Aurkaip1, Small ribosomal subunit protein mS38 in Mus musculus [Q9DCJ7]

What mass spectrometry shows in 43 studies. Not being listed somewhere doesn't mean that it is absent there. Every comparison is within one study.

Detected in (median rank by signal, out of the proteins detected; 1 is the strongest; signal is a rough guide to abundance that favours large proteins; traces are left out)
• intestinal crypts  rank 1500 of 4100 (1 study)
• IMG microglial cells  rank 2700 of 8100 (1 study)
• kidney  rank 2600 of 6000 (5 studies, 170 to 2800)
• J774A.1 cells  rank 2600 of 5900 (1 study)
• liver  rank 2600 of 5900 (18 studies, middle half 2300 to 3200)
• skeletal muscle  rank 2100 of 3700 (1 study)
• RAW264.7 cells  rank 2700 of 5700 (2 studies, 2300 to 3100)
• BMA3.1A7 cells  rank 2700 of 5500 (1 study)
• mIMCD3 cells  rank 2700 of 5400 (1 study)
• cerebellum  rank 2300 of 3900 (2 studies, 280 to 4400)
• cancer-associated fibroblasts  rank 3100 of 5500 (1 study)
• bone marrow-derived macrophages  rank 3300 of 5800 (2 studies, 2900 to 3600)
• Paneth cells  rank 3000 of 4600 (1 study)
• CD8 T cells  rank 3900 of 7400 (2 studies, 3600 to 4100)
• embryonic stem cells  rank 3500 of 5400 (4 studies, 950 to 4100)
• spleen  rank 4300 of 7100 (2 studies, 3600 to 4900)
• hippocampus  rank 3900 of 6000 (1 study)
• hippocampal neurons  rank 5300 of 8000 (1 study)

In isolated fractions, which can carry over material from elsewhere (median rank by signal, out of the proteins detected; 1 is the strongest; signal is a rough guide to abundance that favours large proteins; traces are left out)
• heart, mitochondria  rank 340 of 1300 (1 study)

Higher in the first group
• LPS and IL-4 (24 h) vs naive — CD19+ B cells sorted from lymph nodes of adult C57BL/6 mice — 1.6-fold (n=3)
• anti-CD40 + IL-4 (40 h) vs naive — B cells purified from lymph nodes of adult C57BL/6 mice — 2.7-fold (n=3)
• anti-IgM (40 h) vs naive — B cells purified from lymph nodes of adult C57BL/6 mice — 2.8-fold (n=3)
• anti-IgM + anti-CD40 (40 h) vs naive — B cells purified from lymph nodes of adult C57BL/6 mice — 2.5-fold (n=3)
• anti-IgM + anti-CD40 + IL-4 (40 h) vs naive — B cells purified from lymph nodes of adult C57BL/6 mice — 2.8-fold (n=3)
• anti-IgM + IL-4 (40 h) vs naive — B cells purified from lymph nodes of adult C57BL/6 mice — 3.1-fold (n=3)
• CD3/CD28 stimulation for 48 h vs not stimulated, Foxk1 knockout — CD8+ T cells from wild-type mice — 3.6-fold (n=4)
• liver-specific Lonp1 knockout vs wild type — liver of mice — quantified only in Lonp1 knockout (n=3)
• cold (5 °C) vs thermoneutral (30 °C), 3 weeks — subcutaneous white adipose tissue of male C57BL/6J mice — 3.2-fold (n=5)

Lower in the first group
• methyl beta-cyclodextrin (6 h) vs vehicle — membrane fraction of bone marrow cells from INR leukemic mice cultured ex vivo — 1.5-fold (n=3)
• Ssbp1 knockout vs control — ultrapure mitochondria isolated from hearts of 17-week-old mice — 1.4-fold (n=5)
• IMT vs vehicle, both on a chow diet — ultrapure mitochondria isolated from liver of adult male C57BL/6N mice on a chow diet — 3.6-fold (n=3)
• IMT vs vehicle, both on a high-fat diet — ultrapure mitochondria isolated from liver of adult male C57BL/6N mice on a high-fat diet — 4.7-fold (n=3)

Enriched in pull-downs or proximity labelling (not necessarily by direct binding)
• SSBP1 antibody vs PABPC1 antibody — antibody-guided proximity-labeling pull-downs from mouse RAW264.7 macrophage cells — 2.9-fold (n=3)

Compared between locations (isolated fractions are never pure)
• liver vs brain — Mus musculus — 2.1-fold higher (n=2)